**Stabilizer of axonemal microtubules 4 (Saxo4), Mus musculus**

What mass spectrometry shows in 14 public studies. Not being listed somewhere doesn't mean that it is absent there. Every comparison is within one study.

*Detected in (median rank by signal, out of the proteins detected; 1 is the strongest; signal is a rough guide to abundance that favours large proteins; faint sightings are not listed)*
round spermatids  rank 1400 of 6100 (2 studies, 1100 to 1600)
sperm  rank 1200 of 4600 (2 studies, 400 to 2000)
testis  rank 1300 of 4400 (6 studies, 610 to 2100)
lung  rank 3300 of 8300 (2 studies, 1400 to 5200)
forebrain  rank 4600 of 7600 (1 study)

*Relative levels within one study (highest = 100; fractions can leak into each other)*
lung 100, gonadal adipose tissue 25, subcutaneous white adipose tissue 23

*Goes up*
sorted male germ cells from mouse testis | round spermatids vs late diplotene spermatocytes | 23x (n=3)

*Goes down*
sperm from the cauda epididymis of 8-week-old male mice | Tmem232 knockout vs wild type | 2.8x (n=3)
testis of 11-month-old male mice | human aromatase overexpression (AROM+) vs wild type | 2.7x (n=3)
testes of adult mice | Mov10l1 conditional knockout vs littermate control | 3.8x (n=5)